== Deoxyhexose ==

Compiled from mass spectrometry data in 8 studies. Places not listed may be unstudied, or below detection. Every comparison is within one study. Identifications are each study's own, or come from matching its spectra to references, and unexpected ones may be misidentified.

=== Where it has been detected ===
- blood serum (Homo sapiens); 2 studies
- blood plasma (Homo sapiens); 2 studies
- whole animal (Aphaenogaster picea); 1 study
- blood serum (Mus musculus); 1 study
- blood plasma (Rattus norvegicus); 1 study
- jejunum (Sus scrofa); 1 study